# Adam5 Disintegrin and metalloproteinase domain-containing protein 5, Mus musculus

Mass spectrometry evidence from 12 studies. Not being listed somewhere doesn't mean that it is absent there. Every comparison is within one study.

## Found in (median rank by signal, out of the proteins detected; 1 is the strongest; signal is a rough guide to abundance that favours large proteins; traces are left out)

- sperm [no. 410 of 4200 (3 studies, 400 to 780)]
- testis [no. 1400 of 5200 (5 studies, 930 to 1800)]
- round spermatids [no. 3400 of 6100 (2 studies, 2700 to 4200)]
- spermatocytes [no. 4200 of 7000 (1 study)]

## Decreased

- Tmem232 knockout vs wild type — sperm from the cauda epididymis of 8-week-old male mice — 2.1-fold (n=3)
- zygotene vs leptotene spermatocytes — sorted male germ cells from mouse testis — 23-fold (n=3)
- early diplotene vs late pachytene spermatocytes — sorted male germ cells from mouse testis — 1.5-fold (n=3)
- human aromatase overexpression (AROM+) vs wild type — testis of 11-month-old male mice — 3.4-fold (n=3)
- Mov10l1 conditional knockout vs littermate control — testes of adult mice — 26-fold (n=5)
- NHWD870 (4 mg/kg, 3 weeks) vs untreated — testis of six-week-old male C57 mice — 2.3-fold (n=3)